# RMDN3 Regulator of microtubule dynamics 3, Sus scrofa

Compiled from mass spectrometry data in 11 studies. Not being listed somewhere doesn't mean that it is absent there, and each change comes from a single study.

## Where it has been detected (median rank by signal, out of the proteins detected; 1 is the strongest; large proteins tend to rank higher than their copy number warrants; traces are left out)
proximal colon | no. 1500 of 3500 (1 study)
caudate nucleus | no. 1900 of 5100 (1 study)
oocytes | no. 1100 of 1700 (1 study)
duodenum | no. 1600 of 3500 (1 study)
jejunum | no. 1600 of 3500 (1 study)
lung | no. 2500 of 6100 (1 study)
kidney | no. 1900 of 3300 (1 study)
cerebral cortex | no. 2400 of 4600 (1 study)
endometrium | no. 2600 of 5100 (1 study)
ileum | no. 2300 of 3300 (1 study)
pancreas | no. 3500 of 6900 (1 study)
liver | no. 3300 of 5600 (1 study)
right atrium | no. 3600 of 5200 (1 study)
pancreatic ductal organoids | no. 4600 of 8300 (1 study)
anterior pituitary cells | no. 4100 of 6400 (1 study)